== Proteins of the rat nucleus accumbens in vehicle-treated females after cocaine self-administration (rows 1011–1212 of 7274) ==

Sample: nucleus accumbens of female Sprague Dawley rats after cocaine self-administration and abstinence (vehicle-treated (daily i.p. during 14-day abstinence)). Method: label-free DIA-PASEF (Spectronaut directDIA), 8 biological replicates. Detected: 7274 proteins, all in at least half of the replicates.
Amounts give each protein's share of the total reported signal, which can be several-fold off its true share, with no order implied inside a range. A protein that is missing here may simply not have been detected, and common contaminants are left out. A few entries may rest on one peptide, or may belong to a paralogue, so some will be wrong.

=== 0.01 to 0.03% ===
Abi2, Abl-interactor 2 [A0A8I5ZKW2]
Acot9, Acyl-CoA thioesterase 9 [A0A8I6A6Q0]
Acsf2, Medium-chain acyl-CoA ligase ACSF2, mitochondrial [Q499N5]
Acsl6, Long-chain-fatty-acid--CoA ligase 6 [P33124]
Actn4, Alpha-actinin-4 [A0A0G2K5U9]
Actr3b, Actin related protein 3B [A0A8I6GL35]
Adh5, Alcohol dehydrogenase class-3 [P12711]
Adsl, Adenylosuccinate lyase [A0A8I5ZTN5]
Ahsa1, Activator of Hsp90 ATPase activity 1 [B0BN63]
Aifm1, Apoptosis-inducing factor 1, mitochondrial [Q9JM53]
Akap6, A-kinase anchor protein 6 [Q9WVC7]
Aldh9a1, 4-trimethylaminobutyraldehyde dehydrogenase [A0A8I6AQJ5]
Alg2, Alpha-1,3/1,6-mannosyltransferase ALG2 [G3V6U3]
Alkbh6, AlkB homolog 6 [G3V9E2]
Amigo3, Amphoterin-induced protein 3 [Q80ZD5]
Anapc4, Anaphase-promoting complex subunit 4 [A0A8I5ZJP1]
Ankfy1, Ankyrin repeat and FYVE domain containing 1 [A0A8I5Y6Q8]
Anp32a, Acidic leucine-rich nuclear phosphoprotein 32 family member [A0A8I6A5S9]
Anxa7, Annexin [A0A8I6A9P3]
Apip, Methylthioribulose-1-phosphate dehydratase [D3ZUI1]
Aqp4, Aquaporin-4 [A0A0G2K336]
Arfgap1, ADP-ribosylation factor GTPase activating protein 1 [Q3S4A4]
Arpc5, Actin-related protein 2/3 complex subunit 5 [Q4KLF8]
Arpp21, Arpp-21 protein [A6I3K4]
Arr3, Arrestin-C [P36576]
Atg9a, Autophagy-related protein 9A [Q5FWU3]
Atp5if1, ATPase inhibitor, mitochondrial [Q03344]
Atp6v1f, V-type proton ATPase subunit F [P50408]
Atp6v1g1, V-type proton ATPase subunit G [A0A8I6B3N3]
Bcas2, Pre-mRNA-splicing factor SPF27 [B5DFM8]
Bdh1, D-beta-hydroxybutyrate dehydrogenase, mitochondrial [P29147]
C2cd5, C2 calcium-dependent domain containing 5 [A0A8I6GFP7]
Cacnb1, Voltage-dependent L-type calcium channel subunit beta-1 [G3V6K8]
Cad, Carbamoyl-phosphate synthetase 2, aspartate transcarbamylase, and dihydroorotase [D4A8A0]
Camk2g, calcium/calmodulin-dependent protein kinase [A0A8I5ZV59]
Cask, Calcium/calmodulin dependent serine protein kinase [A0A8I6GLU3]
Cd59, CD59 glycoprotein [P27274]
Cd9, CD9 antigen [P40241]
Cebpz, CCAAT/enhancer binding protein zeta [A0A8I6ASJ7]
Chchd6, MICOS complex subunit Mic25 [D4A7N1]
Cnpy3, Canopy FGF signaling regulator 3 [G3V828]
Comtd1, Catechol-O-methyltransferase domain containing 1 [D3ZM21]
Coro2b, Coronin [F1LMV9]
Cracdl, CRACD like [A0A8I6AQQ3]
Cryl1, Lambda-crystallin homolog [Q811X6]
Cyb5b, Cytochrome b5 type B [P04166]
Dip2a, Disco-interacting protein 2 homolog A [F1LZ43]
Dlg2, Discs large MAGUK scaffold protein 2 [A0A8I6G5H5]
Dmd, Dystrophin [A0A8I6GKZ8]
Dmtn, Dematin actin binding protein [A0A8I5ZXT2]
Dmxl2, Dmx-like 2 [A0A8I5ZMW1]
Dnah14, Dynein heavy chain, cytosolic [A0A8I6AN36]
Dnajc6, DnaJ heat shock protein family (Hsp40) member C6 [A0A0G2JY26]
Dpysl4, Dihydropyrimidinase-related protein 4 [Q62951]
Dtd1, D-aminoacyl-tRNA deacylase [B0K014]
Eef1d, Elongation factor 1-delta [A0A8I5ZWY7]
Enah, ENAH, actin regulator [A0A8I5Y4S4]
Enoph1, Enolase-phosphatase E1 [Q5PPH0]
Epn1, Epsin-1 [O88339]
Ermn, Ermin [Q5RJL0]
Etfa, Electron transfer flavoprotein subunit alpha, mitochondrial [P13803]
Etfb, Electron transfer flavoprotein subunit beta [Q68FU3]
Fam234a, Protein FAM234A [Q5M7W6]
Fasn, Fatty acid synthase [P12785]
Fth1, Ferritin [Q66HI5]
Gabarapl2, Gamma-aminobutyric acid receptor-associated protein-like 2 [P60522]
Gabbr1, Gamma-aminobutyric acid type B receptor subunit 1 [Q9Z0U4]
Gapvd1, GTPase activating protein and VPS9 domains 1 [A0A8I5Y674]
Gba1, Glucosylceramidase [M0R3L8]
Gdap1l1, Ganglioside-induced differentiation-associated protein 1-like 1 [B4F774]
Gnal, G protein subunit alpha L [A0A0G2K795]
Gnb5, Guanine nucleotide-binding protein subunit beta-5 [P62882]
Gpd2, Glycerol-3-phosphate dehydrogenase, mitochondrial [P35571]
Gpr158, G protein-coupled receptor 158 [A0A0A0MY13]
Gstm5, Glutathione S-transferase Mu 5 [Q9Z1B2]
H4f3, H1.3 linker histone, cluster member [M0R7B4]
Hagh, Hydroxyacylglutathione hydrolase, mitochondrial [O35952]
Hebp2, Heme binding protein 2 [D3ZHC4]
Hint2, Histidine triad nucleotide binding protein 2 [D4AB01]
Hk2, Hexokinase-2 [P27881]
Hnrnpc, Heterogeneous nuclear ribonucleoprotein C [G3V9R8]
Homer1, Homer protein homolog 1 [Q9Z214]
Hs1bp3, HCLS1 binding protein 3 [A0A8I6ADF4]
Hscb, HscB mitochondrial iron-sulfur cluster co-chaperone [D3ZME7]
Hspa13, Heat shock 70 kDa protein 13 [O35162]
Idh1, Isocitrate dehydrogenase [NADP] cytoplasmic [P41562]
Idh2, Isocitrate dehydrogenase [NADP], mitochondrial [P56574]
Inpp4a, phosphatidylinositol-3,4-bisphosphate 4-phosphatase [A0A8I6A0Y3]
Itih3, Inter-alpha-trypsin inhibitor heavy chain H3 [Q63416]
Kctd12, Potassium channel tetramerization domain containing 12 [A0A8I5Y7I2]
Lamb2, Laminin subunit beta 2 [M0R6K0]
Lin7b, Protein lin-7 homolog B [Q9Z252]
Macroh2a1, Core histone macro-H2A.1 [Q02874]
Magi2, Membrane associated guanylate kinase, WW and PDZ domain containing 2 [A0A0G2JXR9]
Mapk1, Mitogen-activated protein kinase 1 [P63086]
Mecp2, Methyl-CpG-binding protein 2 [Q00566]
Mifl2, Macrophage migration inhibitory factor [D3ZE63]
Mob4, MOB-like protein phocein [Q9QYW3]
Mpc1, Mitochondrial pyruvate carrier 1 [P63031]
Mt-nd1, NADH-ubiquinone oxidoreductase chain 1 [P03889]
Mthfd1, C-1-tetrahydrofolate synthase, cytoplasmic [G3V6S5]
Mtx2, Metaxin 2 [A0A8I6APV3]
Myo18a, Myosin XVIIIa [A0A8I6A163]
Naa15, N(alpha)-acetyltransferase 15, NatA auxiliary subunit [A0A8I6A145]
Ndufb11, NADH dehydrogenase [ubiquinone] 1 beta subcomplex subunit 11, mitochondrial [D4A7L4]
Ndufb6, NADH dehydrogenase [ubiquinone] 1 beta subcomplex subunit 6 [D3ZZ21]
Ndufv3, NADH:ubiquinone oxidoreductase subunit V3 [A0A8I6AEG4]
Nherf1, Na(+)/H(+) exchange regulatory cofactor NHE-RF1 [Q9JJ19]
Nipsnap2, Glioblastoma amplified sequence [Q5RK08]
Nisch, Nischarin [Q4G017]
Nptx1, Neuronal pentraxin-1 [P47971]
Nrcam, Neuronal cell adhesion molecule [A0A0G2JW27]
Nrm, Nurim [Q6MG14]
Nucks1, Nuclear ubiquitous casein and cyclin-dependent kinase substrate 1 [Q9EPJ0]
Numbl, Numb-like protein [A1L1I3]
Oat, Ornithine aminotransferase, mitochondrial [P04182]
Opa1, Dynamin-like GTPase OPA1, mitochondrial [A0A8I6A517]
Pabpc1, Polyadenylate-binding protein 1 [Q9EPH8]
Pacs1, Phosphofurin acidic cluster sorting protein 1 [O88588]
Pacs2, Phosphofurin acidic cluster sorting protein 2 [A0A8I6A754]
Padi2, Protein-arginine deiminase type-2 [P20717]
Pcbd2, 4a-hydroxytetrahydrobiopterin dehydratase [M0RCX0]
Pde10a, cAMP and cAMP-inhibited cGMP 3',5'-cyclic phosphodiesterase 10A [Q9QYJ6]
Pdia6, Protein disulfide-isomerase A6 [Q63081]
Pgam5, Serine/threonine-protein phosphatase PGAM5, mitochondrial [G3V9N1]
Pithd1, PITH domain containing 1 [A0A8I6AJ04]
Plcb4, 1-phosphatidylinositol 4,5-bisphosphate phosphodiesterase [A0A8I6A4W1]
Plec, Plectin [A0A0G2K5T2]
Plppr3, Phospholipid phosphatase-related protein type 3 [Q7TMB0]
Pmm1, Phosphomannomutase [A6HT35]
Ppa2, inorganic diphosphatase [A0A8I5ZZ13]
Ppib, Peptidyl-prolyl cis-trans isomerase B [P24368]
Ppid, Peptidyl-prolyl cis-trans isomerase D [Q6DGG0]
Ppp1r2, Protein phosphatase inhibitor 2 [P50411]
Ppt1, Palmitoyl-protein thioesterase 1 [P45479]
Ppt2, Lysosomal thioesterase PPT2 [O70489]
Prepl, Prolyl endopeptidase [A0A0G2JX67]
Prkaca, cAMP-dependent protein kinase catalytic subunit alpha [A1L1M0]
Prnp, Major prion protein [P13852]
Psip1, PC4 and SFRS1-interacting protein [F7FJ14]
Psma4, Proteasome subunit alpha type-4 [P21670]
Psma6, Proteasome subunit alpha type-6 [P60901]
Psmb5, Proteasome subunit beta [G3V7Q6]
Psmc1, 26S proteasome regulatory subunit 4 [P62193]
Ptk2b, Protein-tyrosine kinase 2-beta [P70600]
Pycr3, Pyrroline-5-carboxylate reductase 3 [A0A8I5Y6S6]
Qars1, Glutamine--tRNA ligase [Q66H61]
Qdpr, Dihydropteridine reductase [P11348]
Rab18, Ras-related protein Rab-18 [Q5EB77]
Rab3gap2, RAB3 GTPase activating non-catalytic protein subunit 2 [F1LMT8]
Rabac1, Prenylated Rab acceptor protein 1 [O35394]
Rap1gap, Rap1 GTPase-activating protein [A0A8I6AU92]
Rap2b, Ras-related protein Rap-2b [P61227]
Rasal1, RAS protein activator like 1 [D3ZHY9]
Rbfox2, RNA binding protein fox-1 homolog 2 [A1A5R1]
Rbm12, Copine 1 [Q6XLI7]
Rcan2, Calcipressin-2 [Q8CH27]
Rcn1, Reticulocalbin 1 [D3ZUB0]
Rimbp2, RIMS binding protein 2 [D4A2L1]
Rpl15, Large ribosomal subunit protein eL15 [P61314]
Rpl18a, Large ribosomal subunit protein eL20 [P62718]
Rpl8, Large ribosomal subunit protein uL2 [P62919]
Rplp0, Large ribosomal subunit protein uL10 [P19945]
Rps19, Small ribosomal subunit protein eS19 [P17074]
Rps2, Small ribosomal subunit protein uS5 [P27952]
Rps3a, Small ribosomal subunit protein eS1 [P49242]
Rps9, Small ribosomal subunit protein uS4 [P29314]
Rsu1, Ras suppressor protein 1 [D4A8F2]
Sacm1l, Phosphatidylinositol-3-phosphatase SAC1 [Q9ES21]
Sars1, serine--tRNA ligase [A0A0G2JZG7]
Shank3, SH3 and multiple ankyrin repeat domains 3 [A0A0U1RS13]
Sik3, non-specific serine/threonine protein kinase [M0RD40]
Skic2, SKI2 subunit of superkiller complex [A0A0G2QC02]
Slc22a17, Solute carrier family 22, member 17 [A0A8L2QB08]
Snrpb/Snrpn, Small nuclear ribonucleoprotein-associated protein B [P17136]
Snx3, Sorting nexin-3 [Q5U211]
Sptbn4, Spectrin beta chain [A0A0G2K677]
Srrt, Arsenite-resistance protein 2 [A0A8I6AM26]
Srsf3, Serine and arginine rich splicing factor 3 [A0A8I6A2P1]
Sugt1, Protein SGT1 homolog [B0BN85]
Sult1a1, Sulfotransferase 1A1 [P17988]
Synj2bp, Synaptojanin-2-binding protein [Q9WVJ4]
Synpo, Synaptopodin [Q9Z327]
Tardbp, TAR DNA-binding protein 43 [A0A8I6GLU8]
Tdrkh, Tudor and KH domain containing [G3V8T7]
Timm10, Mitochondrial import inner membrane translocase subunit Tim10 [P62074]
Trap1, Heat shock protein 75 kDa, mitochondrial [Q5XHZ0]
Tubal3, Tubulin alpha chain [F1LUM5]
Txnl1, Thioredoxin-like protein 1 [Q920J4]
Ube2k, E2 ubiquitin-conjugating enzyme [A0A8I6A356]
Ube2m, E2 NEDD8-conjugating enzyme [A0A8I5ZYZ8]
Ubqln2, Ubiquilin 2 [D4AA63]
Upp1, Uridine phosphorylase [F7F0D5]
Usp14, Ubiquitin carboxyl-terminal hydrolase [A0A0G2JVV5]
Usp32, ubiquitinyl hydrolase 1 [A0A8I6A5X2]
Vapb, Vesicle-associated membrane protein-associated protein B [Q9Z269]
Vcpip1, Deubiquitinating protein VCPIP1 [Q8CF97]
Vps13c, Vacuolar protein sorting 13 homolog C [A0A8I5ZMR7]
Vps29, Vacuolar protein sorting-associated protein 29 [B2RZ78]
Vps37c, VPS37C subunit of ESCRT-I [A0A0G2JXW8]
Wasf1, Actin-binding protein WASF1 [Q5BJU7]
Washc2, WASH complex subunit 2 [Q80X08]